Bos taurus UBC (Polyubiquitin-C) [P0CH28]

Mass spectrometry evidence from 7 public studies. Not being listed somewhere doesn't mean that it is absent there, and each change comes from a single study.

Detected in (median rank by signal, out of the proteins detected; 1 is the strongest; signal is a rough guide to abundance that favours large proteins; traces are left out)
- rumen wall: no. 7 of 560 (1 study)
- kefir (microbial community with Bos taurus): no. 74 of 390 (1 study)
- cerebral cortex: no. 130 of 1200 (1 study)
- sperm: no. 240 of 1400 (1 study)

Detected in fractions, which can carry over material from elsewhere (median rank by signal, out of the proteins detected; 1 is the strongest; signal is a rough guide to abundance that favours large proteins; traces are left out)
- BL20 cells, extracellular vesicles (Bos taurus with Theileria annulata): no. 42 of 810 (1 study)
- infant formula, extracellular vesicles: no. 58 of 480 (1 study)
- fetal bovine serum, small extracellular vesicles: no. 190 of 800 (1 study)